Title: Homo sapiens POU5F1 – POU domain, class 5, transcription factor 1 [Q01860]

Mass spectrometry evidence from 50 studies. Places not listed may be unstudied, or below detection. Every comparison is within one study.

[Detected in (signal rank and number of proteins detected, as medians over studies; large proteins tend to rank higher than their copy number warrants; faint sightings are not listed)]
* pluripotent stem cells [rank 770 of 5600 (1 study)]
* trophectoderm-like cells [rank 1200 of 8600 (1 study)]
* induced pluripotent stem cells [rank 1100 of 7500 (16 studies, middle half 820 to 1400)]
* NT2 cells [rank 1100 of 6100 (2 studies, 640 to 1500)]
* iPS cells [rank 980 of 3800 (4 studies, 960 to 1200)]
* iPSC-derived cardiomyocyte differentiation culture [rank 1100 of 4400 (1 study)]
* embryonic stem cells [rank 1600 of 9000 (3 studies, 1300 to 2900)]
* H9 embryonic stem cells [rank 1500 of 4600 (1 study)]
* HAP1 cells [rank 1900 of 7200 (7 studies, 1400 to 3900)]
* ChiPS4 cells [rank 1700 of 3900 (1 study)]
* naive pluripotent stem cells [rank 2100 of 4300 (1 study)]
* induced neurons [rank 3600 of 8700 (2 studies, 2900 to 4200)]
* embryoid bodies [rank 2700 of 4700 (1 study)]
* iPSC-derived cardiac cells [rank 3200 of 6800 (1 study)]
* ovarian carcinoma [rank 2600 of 4400 (1 study)]
* iPSC-derived cardiomyocytes [rank 4400 of 11000 (1 study)]
* stem cell-derived cerebral organoids [rank 3200 of 5600 (1 study)]

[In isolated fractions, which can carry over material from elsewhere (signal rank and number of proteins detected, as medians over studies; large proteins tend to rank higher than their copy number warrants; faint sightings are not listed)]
* naive pluripotent stem cells, chromatin [rank 480 of 5600 (1 study)]
* NCCIT cells, membranes [rank 920 of 3400 (1 study)]

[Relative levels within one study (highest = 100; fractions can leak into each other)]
* embryonic stem cells 100, embryoid bodies 21, foreskin fibroblasts 13
* embryonic stem cells 100, embryoid bodies 20, foreskin fibroblasts 17
* induced pluripotent stem cells 100

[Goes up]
* human induced pluripotent stem cells 201B7 vs human dermal fibroblasts HDF1388 in culture | iPSC 201B7 vs parental dermal fibroblasts | quantified only in iPSC (n=3)

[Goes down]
* 10-week cortical organoids differentiated from human induced pluripotent stem cells vs human induced pluripotent stem cells (UCLiOO017-A-1 line) | cortical organoids (IDMA medium) vs undifferentiated iPSCs | quantified only in iPSC (n=3)
* embryoid bodies differentiated from human H9 embryonic stem cells vs human H9 embryonic stem cells | embryoid body differentiation vs undifferentiated stem cells | 4.7-fold (n=3)
* embryoid bodies differentiated from human HS980 embryonic stem cells vs human HS980 embryonic stem cells | embryoid body differentiation vs undifferentiated stem cells | 5.2-fold (n=3)
* induced hepatocytes differentiated from human iPSCs in culture vs human induced pluripotent stem cells | induced hepatocytes vs iPSCs, both control | quantified only in iPSC control (n=5)
* human hiPSC-derived Ngn2-induced neurons vs human hiPSCs | Ngn2-induced neurons (18 days) vs hiPSCs | 8.6-fold (n=2)
* human iPSC-derived NGN2-induced glutamatergic neurons | differentiation time point 10 vs time point 1 | 18-fold (n=2)
* human iPSC-derived cells carrying doxycycline-inducible NGN2, cultured feeder-free | day 7 of neuronal induction vs undifferentiated iPSCs | 5.9-fold (n=3)
* human iPSC-derived cells carrying doxycycline-inducible NGN2, cultured feeder-free | day 14 of neuronal induction vs undifferentiated iPSCs | 2.7-fold (n=3)
* human iPSC-derived endothelial cells vs human induced pluripotent stem cells | iPSC-derived endothelial cells (day 21) vs undifferentiated iPSCs | quantified only in iPSC (n=3)
* human induced pluripotent stem cells differentiated into keratinocytes in culture | day 17 of differentiation vs day 0 | quantified only in Day 0 (n=5)
* human KOLF2.1J iPSCs differentiated into neurons in culture | day 3 of neuronal differentiation vs undifferentiated iPSCs | 19-fold (n=5)
* human KOLF2.1J iPSCs differentiated into neurons in culture | day 7 of neuronal differentiation vs undifferentiated iPSCs | 31-fold (n=5)
* human KOLF2.1J iPSCs differentiated into neurons in culture | day 10 of neuronal differentiation vs undifferentiated iPSCs | 56-fold (n=5)
* human KOLF2.1J iPSCs differentiated into neurons in culture | day 14 of neuronal differentiation vs undifferentiated iPSCs | 56-fold (n=5); this study has 2 more such comparisons
* human Ff-I01 iPSCs differentiated into hepatocyte-like cells in 2D culture | day 4 of differentiation vs day 0 iPSCs | 11-fold (n=2)
* human Ff-I01 iPSCs differentiated into hepatocyte-like cells in 2D culture | day 7 of differentiation vs day 0 iPSCs | 35-fold (n=3)
* human Ff-I01 iPSCs differentiated into hepatocyte-like cells in 2D culture | day 9 of differentiation vs day 0 iPSCs | 48-fold (n=3)
* human Ff-I01 iPSCs differentiated into hepatocyte-like cells in 2D culture | day 11 of differentiation vs day 0 iPSCs | 66-fold (n=3); this study has 3 more such comparisons
* human iPSC-derived patterned motor neurons | differentiation time point 10 vs time point 1 | 6.7-fold (n=2)
* 3D neural stem cell spheroids derived from human SBAD2 iPSCs by neural induction vs human SBAD2 induced pluripotent stem cells | day 21 neural stem cells vs day 0 iPSCs | quantified only in hiPSC D0 (n=5)
* human pluripotent stem cells differentiating into cerebral organoids | 4 days vs 0 min of differentiation | 1.9-fold (n=4)
* human pluripotent stem cells differentiating into cerebral organoids | 8 days vs 0 min of differentiation | 1.9-fold (n=4)
* human naive pluripotent stem cells differentiated in 2D culture toward trophectoderm | 2% DMSO vs N2B27 medium without DMSO | 1.8-fold

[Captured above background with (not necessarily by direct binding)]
* chromatin immunoprecipitates from doxycycline-induced human H9-TCF7L1 embryonic stem cells | anti-FLAG (FLAG-TCF7L1) pull-down vs IgG control | 14-fold (n=3)
* anti-HA pull-downs from formaldehyde-crosslinked human HAP1 cells | SRBD1-HA pull-down vs parental cells without HA tag | 2.8-fold (n=4)
* anti-FLAG pull-downs from nuclear extract of human induced pluripotent stem cells | MBD3-3xFLAG pull-down vs untagged control pull-down | 4-fold (n=3)

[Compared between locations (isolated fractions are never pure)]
* Homo sapiens | fibroblasts vs embryonic stem cells | 2.1-fold lower (n=3)
* Homo sapiens | foreskin fibroblasts vs H9 embryonic stem cells | 7.6-fold lower (n=3)
* Homo sapiens | foreskin fibroblasts vs HS980 embryonic stem cells | 6-fold lower (n=3)
* Homo sapiens | HUVECs vs iPSCs | quantified only in iPSC (n=3)
* Homo sapiens | hiPS cells vs HEK293 cells, both carrying inducible KRAB-dCas9 | 36-fold higher (n=3)

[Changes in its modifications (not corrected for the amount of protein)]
* K128 acetylation (Q01860): human HAP1 cells | MS-275 (3 µM, 24 h) vs untreated | 1.3-fold higher (n=3)
* K140 acetylation (Q01860): human HAP1 cells | MS-275 (3 µM, 24 h) vs untreated | 1.6-fold higher (n=3)
* K151 acetylation (Q01860): human HAP1 cells | MS-275 (3 µM, 24 h) vs untreated | 1.8-fold higher (n=3)
* K199 acetylation (Q01860): human HAP1 cells | MS-275 (3 µM, 24 h) vs untreated | 1.9-fold higher (n=3)
* K271 acetylation (Q01860): human HAP1 cells | MS-275 (3 µM, 24 h) vs untreated | 1.5-fold higher (n=3)
* S236 phosphorylation (Q01860): human pluripotent stem cells differentiating into cerebral organoids | 1 day vs 0 min of differentiation | 2.6-fold lower (n=4)
* S236 phosphorylation (Q01860): human pluripotent stem cells differentiating into cerebral organoids | 4 days vs 0 min of differentiation | 6.4-fold lower (n=4)
* S236 phosphorylation (Q01860): human pluripotent stem cells differentiating into cerebral organoids | 8 days vs 0 min of differentiation | 7.1-fold lower (n=4)